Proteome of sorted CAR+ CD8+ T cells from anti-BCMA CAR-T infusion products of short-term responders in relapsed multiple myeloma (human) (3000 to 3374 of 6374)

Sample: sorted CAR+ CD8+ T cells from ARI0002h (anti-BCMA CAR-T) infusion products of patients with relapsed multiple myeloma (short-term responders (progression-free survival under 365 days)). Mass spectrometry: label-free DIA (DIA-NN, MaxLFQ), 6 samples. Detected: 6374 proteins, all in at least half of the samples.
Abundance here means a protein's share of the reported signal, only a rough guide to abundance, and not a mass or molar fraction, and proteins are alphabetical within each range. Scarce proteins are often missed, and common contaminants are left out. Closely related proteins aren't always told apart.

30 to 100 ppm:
gene	name
AASDHPPT	L-aminoadipate-semialdehyde dehydrogenase-phosphopantetheinyl transferase
ABHD16A	Phosphatidylserine lipase ABHD16A
ABT1	Activator of basal transcription 1
ACAA1	3-ketoacyl-CoA thiolase, peroxisomal
ACAP2	Arf-GAP with coiled-coil, ANK repeat and PH domain-containing protein 2
ACBD3	Golgi resident protein GCP60
ACOX1	Peroxisomal acyl-coenzyme A oxidase 1
ACOX3	Peroxisomal acyl-coenzyme A oxidase 3
ADO	2-aminoethanethiol dioxygenase
AGFG2	Arf-GAP domain and FG repeat-containing protein 2
AGO2	Protein argonaute-2
AGPAT5	1-acyl-sn-glycerol-3-phosphate acyltransferase epsilon
AHCYL2	Adenosylhomocysteinase 3
AK6	Adenylate kinase isoenzyme 6
AKAP8L	A-kinase anchor protein 8-like
AKNA	Microtubule organization protein AKNA
ALDH1B1	Aldehyde dehydrogenase X, mitochondrial
ALKBH5	RNA demethylase ALKBH5
ANAPC7	Anaphase-promoting complex subunit 7
ANKFY1	Rabankyrin-5
ANKHD1	Ankyrin repeat and KH domain-containing protein 1
ANKZF1	tRNA endonuclease ANKZF1
APOBEC3D	DNA dC->dU-editing enzyme APOBEC-3D
ARAF	Serine/threonine-protein kinase A-Raf
ARFGAP3	ADP-ribosylation factor GTPase-activating protein 3
ARFIP1	Arfaptin-1
ARHGAP18	Rho GTPase-activating protein 18
ARHGAP9	Rho GTPase-activating protein 9
ARHGEF18	Rho guanine nucleotide exchange factor 18
ARIH1	E3 ubiquitin-protein ligase ARIH1
ARK2N	Protein ARK2N
ARSA	Arylsulfatase A
ASCC2	Activating signal cointegrator 1 complex subunit 2
ASCC3	Activating signal cointegrator 1 complex subunit 3
ATAD1	Outer mitochondrial transmembrane helix translocase
ATG5	Autophagy protein 5
ATL2	Atlastin-2
B4GALT1	Beta-1,4-galactosyltransferase 1
BCAT1	Branched-chain-amino-acid aminotransferase, cytosolic
BCKDHA	2-oxoisovalerate dehydrogenase subunit alpha, mitochondrial
BCL2L13	Bcl-2-like protein 13
BDH2	Dehydrogenase/reductase SDR family member 6
BICD2	Protein bicaudal D homolog 2
BLM	RecQ-like DNA helicase BLM
BLVRB	Flavin reductase (NADPH)
C11orf54	Ester hydrolase C11orf54
C11orf68	UPF0696 protein C11orf68
C16orf54	Transmembrane protein C16orf54
C9orf78	Splicing factor C9orf78
CASP7	Caspase-7
CASP8	Caspase-8
CAST	Calpastatin
CCDC6	Coiled-coil domain-containing protein 6
CCDC9	Coiled-coil domain-containing protein 9
CCDC93	Coiled-coil domain-containing protein 93
CCNK	Cyclin-K
CCS	Copper chaperone for superoxide dismutase
CCZ1B/CCZ1	Vacuolar fusion protein CCZ1 homolog B
CD226	CD226 antigen
CD55	Complement decay-accelerating factor
CD63	CD63 antigen
CDC23	Cell division cycle protein 23 homolog
CDC45	Cell division control protein 45 homolog
CDCA7L	Cell division cycle-associated 7-like protein
CERS6	Ceramide synthase 6
CHAF1A	Chromatin assembly factor 1 subunit A
CHAMP1	Chromosome alignment-maintaining phosphoprotein 1
CHID1	Chitinase domain-containing protein 1
CHMP1B	Charged multivesicular body protein 1b
CIAO1	Probable cytosolic iron-sulfur protein assembly protein CIAO1
CIAO2B	Cytosolic iron-sulfur assembly component 2B
CIP2A	Protein CIP2A
CLASP2	CLIP-associating protein 2
CLUH	Clustered mitochondria protein homolog
CNOT10	CCR4-NOT transcription complex subunit 10
CNOT3	CCR4-NOT transcription complex subunit 3
CNPY4	Protein canopy homolog 4
COA6	Cytochrome c oxidase assembly factor 6 homolog
COG7	Conserved oligomeric Golgi complex subunit 7
CORO1B	Coronin-1B
CTDNEP1	CTD nuclear envelope phosphatase 1
CTDSPL2	CTD small phosphatase-like protein 2
CTSB	Cathepsin B
CUL4A	Cullin-4A
CUSTOS	Protein CUSTOS
CWF19L1	CWF19-like protein 1
CXCR4	C-X-C chemokine receptor type 4
CXorf38	Uncharacterized protein CXorf38
CYP20A1	Cytochrome P450 20A1
DBN1	Drebrin
DBT	Lipoamide acyltransferase component of branched-chain alpha-keto acid dehydrogenase complex, mitochondrial
DCAF1	DDB1- and CUL4-associated factor 1
DCAF13	DDB1- and CUL4-associated factor 13
DDX20	Probable ATP-dependent RNA helicase DDX20
DDX49	Probable ATP-dependent RNA helicase DDX49
DHRS1	Dehydrogenase/reductase SDR family member 1
DHTKD1	2-oxoadipate dehydrogenase complex component E1
DNAJB4	DnaJ homolog subfamily B member 4
DNAJB6	DnaJ homolog subfamily B member 6
DNAJC17	DnaJ homolog subfamily C member 17
DOCK9	Dedicator of cytokinesis protein 9
DPY30	Protein dpy-30 homolog
DSP	Desmoplakin
DTD1	D-aminoacyl-tRNA deacylase 1
ECHDC1	Ethylmalonyl-CoA decarboxylase
EDC3	Enhancer of mRNA-decapping protein 3
EIF1	Eukaryotic translation initiation factor 1
ELOA	Elongin-A
ELP3	Elongator complex protein 3
ELP5	Elongator complex protein 5
ENDOD1	Endonuclease domain-containing 1 protein
ENOPH1	Enolase-phosphatase E1
ERAL1	GTPase Era, mitochondrial
ERCC2	General transcription and DNA repair factor IIH helicase subunit XPD
ERGIC1	Endoplasmic reticulum-Golgi intermediate compartment protein 1
ERI1	3'-5' exoribonuclease 1
EVI2B	Protein EVI2B
FAHD2A	Oxaloacetate tautomerase FAHD2A, mitochondrial
FASTKD2	FAST kinase domain-containing protein 2, mitochondrial
FBXO7	F-box only protein 7
FGD3	FYVE, RhoGEF and PH domain-containing protein 3
FHOD1	FH1/FH2 domain-containing protein 1
FN3KRP	Ketosamine-3-kinase
FNTA	Protein farnesyltransferase/geranylgeranyltransferase type-1 subunit alpha
FXR2	RNA-binding protein FXR2
GATB	Glutamyl-tRNA(Gln) amidotransferase subunit B, mitochondrial
GET4	Golgi to ER traffic protein 4 homolog
GINS1	DNA replication complex GINS protein PSF1
GMFB	Glia maturation factor beta
GNL2	Nucleolar GTP-binding protein 2
GOLGA2	Golgin subfamily A member 2
GOLM2	Protein GOLM2
GOSR2	Golgi SNAP receptor complex member 2
GPN1	GPN-loop GTPase 1
GPX4	Phospholipid hydroperoxide glutathione peroxidase GPX4
GRK6	G protein-coupled receptor kinase 6
GTF2E1	General transcription factor IIE subunit 1
GUK1	Guanylate kinase
HAUS1	HAUS augmin-like complex subunit 1
HDGFL3	Hepatoma-derived growth factor-related protein 3
HECTD1	E3 ubiquitin-protein ligase HECTD1
HIKESHI	Protein Hikeshi
HMBS	Porphobilinogen deaminase
HNRNPLL	Heterogeneous nuclear ribonucleoprotein L-like
HRAS	GTPase HRas
ICOS	Inducible T-cell costimulator
IDE	Insulin-degrading enzyme
IKBIP	Inhibitor of nuclear factor kappa-B kinase-interacting protein
IKBKG	NF-kappa-B essential modulator
IL2RB	Interleukin-2 receptor subunit beta
ILK	Scaffold protein ILK
INPP1	Inositol polyphosphate 1-phosphatase
INPP4A	Inositol polyphosphate-4-phosphatase type I A
INPP5K	Inositol polyphosphate 5-phosphatase K
ITGA5	Integrin alpha-5
ITPK1	Inositol-tetrakisphosphate 1-kinase
ITSN2	Intersectin-2
JAK1	Tyrosine-protein kinase JAK1
JAK3	Tyrosine-protein kinase JAK3
JMJD6	Bifunctional arginine demethylase and lysyl-hydroxylase JMJD6
JUND	Transcription factor JunD
KCNA3	Potassium voltage-gated channel subfamily A member 3
KEAP1	Kelch-like ECH-associated protein 1
KIAA2013	Uncharacterized protein KIAA2013
KIF13B	Kinesin-like protein KIF13B
KYAT1	Kynurenine--oxoglutarate transaminase 1
LACTB2	Endoribonuclease LACTB2
LCLAT1	Lysocardiolipin acyltransferase 1
LRPAP1	Alpha-2-macroglobulin receptor-associated protein
LYSMD2	LysM and putative peptidoglycan-binding domain-containing protein 2
MAD1L1	Mitotic spindle assembly checkpoint protein MAD1
MAIP1	m-AAA protease-interacting protein 1, mitochondrial
MALT1	Mucosa-associated lymphoid tissue lymphoma translocation protein 1
MAN1A1	Mannosyl-oligosaccharide 1,2-alpha-mannosidase IA
MAP1S	Microtubule-associated protein 1S
MARK2	Serine/threonine-protein kinase MARK2
MAVS	Mitochondrial antiviral-signaling protein
MCM10	Protein MCM10 homolog
MCM3AP	Germinal-center associated nuclear protein
MED14	Mediator of RNA polymerase II transcription subunit 14
MED17	Mediator of RNA polymerase II transcription subunit 17
MED25	Mediator of RNA polymerase II transcription subunit 25
MED27	Mediator of RNA polymerase II transcription subunit 27
MFSD5	Molybdate-anion transporter
MGST3	Glutathione S-transferase 3, mitochondrial
MICAL1	[F-actin]-monooxygenase MICAL1
MICOS13	MICOS complex subunit MIC13
MIX23	Protein MIX23
MPHOSPH10	U3 small nucleolar ribonucleoprotein protein MPP10
MPP1	55 kDa erythrocyte membrane protein
MPV17	Mitochondrial inner membrane protein Mpv17
MRGBP	MRG/MORF4L-binding protein
MRPL16	Large ribosomal subunit protein uL16m
MRPL3	Large ribosomal subunit protein uL3m
MRPL44	Large ribosomal subunit protein mL44
MRPS15	Small ribosomal subunit protein uS15m
MRPS22	Small ribosomal subunit protein mS22
MRPS26	Small ribosomal subunit protein mS26
MSMO1	Methylsterol monooxygenase 1
MSTO1	Protein misato homolog 1
MYEF2	Myelin expression factor 2
NBEAL2	Neurobeachin-like protein 2
NCBP2	Nuclear cap-binding protein subunit 2
NELFE	Negative elongation factor E
NEMF	Ribosome quality control complex subunit NEMF
NIPBL	Nipped-B-like protein
NME7	Nucleoside diphosphate kinase homolog 7
NOL9	Polynucleotide 5'-hydroxyl-kinase NOL9
NR2C2	Nuclear receptor subfamily 2 group C member 2
NSMCE4A	Non-structural maintenance of chromosomes element 4 homolog A
NSUN5	28S rRNA (cytosine-C(5))-methyltransferase
NUB1	NEDD8 ultimate buster 1
NUDT2	Bis(5'-nucleosyl)-tetraphosphatase [asymmetrical]
NUF2	Kinetochore protein Nuf2
NUP43	Nucleoporin Nup43
NUS1	Dehydrodolichyl diphosphate synthase complex subunit NUS1
OPTN	Optineurin
OTULINL	Inactive ubiquitin thioesterase OTULINL
PAF1	RNA polymerase II-associated factor 1 homolog
PAG1	Phosphoprotein associated with glycosphingolipid-enriched microdomains 1
PBDC1	Protein PBDC1
PCCA	Propionyl-CoA carboxylase alpha chain, mitochondrial
PCLAF	PCNA-associated factor
PCYOX1	Prenylcysteine oxidase 1
PEA15	Astrocytic phosphoprotein PEA-15
PECR	Peroxisomal trans-2-enoyl-CoA reductase
PELO	Protein pelota homolog
PFDN5	Prefoldin subunit 5
PI4KA	Phosphatidylinositol 4-kinase alpha
PIH1D1	PIH1 domain-containing protein 1
PIK3R4	Phosphoinositide 3-kinase regulatory subunit 4
PIP4P1	Type 1 phosphatidylinositol 4,5-bisphosphate 4-phosphatase
PLEKHA2	Pleckstrin homology domain-containing family A member 2
PLEKHO2	Pleckstrin homology domain-containing family O member 2
PLSCR1	Phospholipid scramblase 1
PNPO	Pyridoxine-5'-phosphate oxidase
POGLUT2	Protein O-glucosyltransferase 2
POLA2	DNA polymerase alpha subunit B
POLR1G	DNA-directed RNA polymerase I subunit RPA34
POP1	Ribonucleases P/MRP protein subunit POP1
PPME1	Protein phosphatase methylesterase 1
PPOX	Protoporphyrinogen oxidase
PPP2R1B	Serine/threonine-protein phosphatase 2A 65 kDa regulatory subunit A beta isoform
PPWD1	Peptidylprolyl isomerase domain and WD repeat-containing protein 1
PRKCD	Protein kinase C delta type
PRRC1	Protein PRRC1
PSMB6	Proteasome subunit beta type-6
PTMS	Parathymosin
PTPN2	Tyrosine-protein phosphatase non-receptor type 2
PTPRA	Receptor-type tyrosine-protein phosphatase alpha
Q6ZSR9	Uncharacterized protein FLJ45252
QNG1	Queuosine 5'-phosphate N-glycosylase/hydrolase
QTRT1	Queuine tRNA-ribosyltransferase catalytic subunit 1
RAB29	Ras-related protein Rab-7L1
RABAC1	Prenylated Rab acceptor protein 1
RANBP9	Ran-binding protein 9
RASA2	Ras GTPase-activating protein 2
RBBP5	Retinoblastoma-binding protein 5
RBM12B	RNA-binding protein 12B
RBMS1	RNA-binding motif, single-stranded-interacting protein 1
RCE1	CAAX prenyl protease 2
RCN1	Reticulocalbin-1
RCSD1	CapZ-interacting protein
RDH13	Retinol dehydrogenase 13
RELCH	RAB11-binding protein RELCH
RGS14	Regulator of G-protein signaling 14
RHOF	Rho-related GTP-binding protein RhoF
RIC8B	Chaperone Ric-8B
RIPOR2	Rho family-interacting cell polarization regulator 2
RNASEH2C	Ribonuclease H2 subunit C
RNASET2	Ribonuclease T2
RNF20	E3 ubiquitin-protein ligase BRE1A
RPRD1A	Regulation of nuclear pre-mRNA domain-containing protein 1A
RPS6KA1	Ribosomal protein S6 kinase alpha-1
RRAGA	Ras-related GTP-binding protein A
RUNX2	Runt-related transcription factor 2
SAAL1	Protein SAAL1
SAP130	Histone deacetylase complex subunit SAP130
SBNO1	Protein strawberry notch homolog 1
SCARB2	Lysosome membrane protein 2
SCO2	Protein SCO2 homolog, mitochondrial
SCYL1	N-terminal kinase-like protein
SELENOF	Selenoprotein F
SEPTIN8	Septin-8
SERF2	Small EDRK-rich factor 2
SETD3	Actin-histidine N-methyltransferase
SHCBP1	SHC SH2 domain-binding protein 1
SHPRH	E3 ubiquitin-protein ligase SHPRH
SIRT2	NAD-dependent protein deacetylase sirtuin-2
SKAP1	Src kinase-associated phosphoprotein 1
SKIC3	Superkiller complex protein 3
SKIC8	Superkiller complex protein 8
SLC12A4	Solute carrier family 12 member 4
SLC25A40	Mitochondrial glutathione transporter SLC25A40
SLC4A2	Anion exchange protein 2
SLC4A7	Sodium bicarbonate cotransporter 3
SMC5	Structural maintenance of chromosomes protein 5
SMC6	Structural maintenance of chromosomes protein 6
SMS	Spermine synthase
SNRNP27	U4/U6.U5 small nuclear ribonucleoprotein 27 kDa protein
SNX12	Sorting nexin-12
SORD	Sorbitol dehydrogenase
SPAG7	Sperm-associated antigen 7
SPPL2A	Signal peptide peptidase-like 2A
SQSTM1	Sequestosome-1
SRA1	Steroid receptor RNA activator 1
SRBD1	S1 RNA-binding domain-containing protein 1
SRCAP	Helicase SRCAP
SRR	Serine racemase
STK17B	Serine/threonine-protein kinase 17B
STUB1	E3 ubiquitin-protein ligase CHIP
STX12	Syntaxin-12
STXBP1	Syntaxin-binding protein 1
SUDS3	Sin3 histone deacetylase corepressor complex component SDS3
SUGP1	SURP and G-patch domain-containing protein 1
SUGP2	SURP and G-patch domain-containing protein 2
SYNGR3	Synaptogyrin-3
SYS1	Protein SYS1 homolog
SYTL1	Synaptotagmin-like protein 1
TAF9B	Transcription initiation factor TFIID subunit 9B
TBC1D10B	TBC1 domain family member 10B
TBC1D22A	TBC1 domain family member 22A
TBCE	Tubulin-specific chaperone E
TBL2	Transducin beta-like protein 2
TBP	TATA-box-binding protein
TEX10	Testis-expressed protein 10
TIA1	Cytotoxic granule associated RNA binding protein TIA1
TIGAR	Fructose-2,6-bisphosphatase TIGAR
TIMELESS	Protein timeless homolog
TM9SF1	Transmembrane 9 superfamily member 1
TMEM126A	Transmembrane protein 126A
TMEM41A	Transmembrane protein 41A
TNPO2	Transportin-2
TOP3A	DNA topoisomerase 3-alpha
TOR1AIP2	Torsin-1A-interacting protein 2
TRAF1	TNF receptor-associated factor 1
TRAT1	T-cell receptor-associated transmembrane adapter 1
TRIM14	Tripartite motif-containing protein 14
TRIM4	E3 ubiquitin-protein ligase TRIM4
TRIM65	E3 ubiquitin-protein ligase TRIM65
TRPV2	Transient receptor potential cation channel subfamily V member 2
TRRAP	Transformation/transcription domain-associated protein
TTF2	Transcription termination factor 2
UBA5	Ubiquitin-like modifier-activating enzyme 5
UBASH3A	Ubiquitin-associated and SH3 domain-containing protein A
UBE2E1	Ubiquitin-conjugating enzyme E2 E1
UBE2O	(E3-independent) E2 ubiquitin-conjugating enzyme
UFSP2	Ufm1-specific protease 2
UGDH	UDP-glucose 6-dehydrogenase
UPP1	Uridine phosphorylase 1
UQCC2	Ubiquinol-cytochrome c reductase complex assembly factor 2
URB1	Nucleolar pre-ribosomal-associated protein 1
UTP20	Small subunit processome component 20 homolog
VMA22	Vacuolar ATPase assembly protein VMA22
VPS18	Vacuolar protein sorting-associated protein 18 homolog
VPS51	Vacuolar protein sorting-associated protein 51 homolog
VPS72	Vacuolar protein sorting-associated protein 72 homolog
WAPL	Wings apart-like protein homolog
WASHC5	WASH complex subunit 5
WDR11	WD repeat-containing protein 11
WDR46	WD repeat-containing protein 46
WDTC1	WD and tetratricopeptide repeats protein 1
WTAP	Pre-mRNA-splicing regulator WTAP
YIF1B	Protein YIF1B
YIPF4	Protein YIPF4
YLPM1	YLP motif-containing protein 1
YRDC	Threonylcarbamoyl-AMP synthase
ZC3H4	Zinc finger CCCH domain-containing protein 4
ZDHHC20	Palmitoyltransferase ZDHHC20
ZMYND11	Zinc finger MYND domain-containing protein 11
ZNF598	E3 ubiquitin-protein ligase ZNF598
ZNF622	Cytoplasmic 60S subunit biogenesis factor ZNF622
ZNF800	Zinc finger protein 800
ZPR1	Zinc finger protein ZPR1
ZW10	Centromere/kinetochore protein zw10 homolog